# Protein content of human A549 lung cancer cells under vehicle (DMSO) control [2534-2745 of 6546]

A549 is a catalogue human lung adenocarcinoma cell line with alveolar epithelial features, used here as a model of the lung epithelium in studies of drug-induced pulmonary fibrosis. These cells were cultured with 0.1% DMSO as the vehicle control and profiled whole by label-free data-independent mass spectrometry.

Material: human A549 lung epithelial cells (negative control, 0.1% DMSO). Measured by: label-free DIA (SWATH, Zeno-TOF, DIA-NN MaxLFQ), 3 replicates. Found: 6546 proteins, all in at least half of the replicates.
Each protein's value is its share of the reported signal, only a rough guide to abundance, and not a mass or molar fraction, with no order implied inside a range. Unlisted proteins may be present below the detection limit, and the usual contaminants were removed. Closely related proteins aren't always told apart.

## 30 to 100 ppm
  AATF
  ABCB7
  ABCC3
  ACTL6A
  ADNP
  AGAP3
  AGMAT
  ANKFY1
  AP3S1
  APOBEC3B
  ARHGAP12
  ARHGAP26
  ASCC3
  ASF1A
  ASPSCR1
  B4GALT4
  BAIAP2L1
  BCAS2
  BICC1
  BIN1
  BROX
  C11orf68
  C4A
  CAB39L
  CASP3
  CBX3
  CCDC22
  CD55
  CD99L2
  CDC23
  CHCHD2
  CHMP4B
  CIAO2A
  CIP2A
  CLASP2
  CLPTM1L
  COMMD8
  CTH
  CUL5
  CYB5R1
  DCTD
  DDRGK1
  DDX50
  DENND10
  DNAJC11
  DNAJC2
  DNPEP
  ECHDC1
  EDC3
  EIF2B4
  EIF4E2
  EIPR1
  ELMO2
  ELOVL5
  ELP3
  EMC3
  EMC4
  ETNK1
  EXOC8
  EXOSC9
  FASTKD2
  FXYD2
  GEMIN4
  GGA3
  GIGYF2
  GIT1
  GM2A
  GNA11
  GOLGA7
  GOLM2
  GSK3B
  GSTZ1
  HACD2
  HEBP2
  HERC4
  HLTF
  HMGB3
  HOOK3
  HSDL1
  HSPA13
  IFI35
  IMP3
  KDM3B
  KIF21A
  KYAT3
  LMF2
  LPGAT1
  LRBA
  LRRFIP1
  LSG1
  MAPKAPK2
  MAPRE2
  MLH1
  MRI1
  MRPL28
  MRPL53
  MRPS31
  MSH3
  MTERF3
  MYO5C
  NAE1
  NCK1
  NEK9
  NFKB2
  NOP14
  NPEPL1
  NT5DC3
  NUDT1
  NUP58
  OPA3
  ORMDL2
  PAAF1
  PAM16
  PAPOLA
  PARVB
  PDE6D
  PDPR
  PFDN6
  PFKFB3
  PHF8
  PIGK
  PIGS
  PIK3C3
  PITPNA
  PKN2
  PKP3
  POLD2
  POLD3
  POLR1D
  POLR2B
  PPIC
  PPP1R8
  PPP1R9B
  PPP3CC
  PPWD1
  PRPF38A
  PRPF40B
  PRPSAP1
  PTPRF
  PUS1
  QTRT1
  RAI14
  RBFOX2
  RBM19
  RBMS2
  RDH14
  RHOF
  RNF185
  RNPS1
  RPAP3
  RRAGA
  RWDD1
  SARNP
  SCPEP1
  SEC16A
  SEC24A
  SEH1L
  SH3GLB2
  SIN3A
  SLC38A2
  SMARCA2
  SNRPD2
  SNW1
  SNX17
  SPART
  SPG21
  SRBD1
  STAG1
  STK26
  STK38
  STRN
  TARS2
  TBL3
  TCP11L1
  TDP2
  TELO2
  THG1L
  TM4SF20
  TMX4
  TNFRSF10B
  TOM1
  TP53BP1
  TRAPPC1
  TRAPPC4
  TRIM3
  TRIM4
  TRIM47
  TRIP11
  TRIP4
  TRUB1
  TTLL12
  U2SURP
  UBA3
  UBE2R2
  USP3
  UTP18
  UTP3
  UTP4
  VAC14
  VMA22
  VTI1B
  WASH3P/WASH2P
  WASL
  WDHD1
  WDR35
  WDR45
  XRCC1
  XRN1
  XYLB
  YME1L1
  ZFHX3
  ZNF638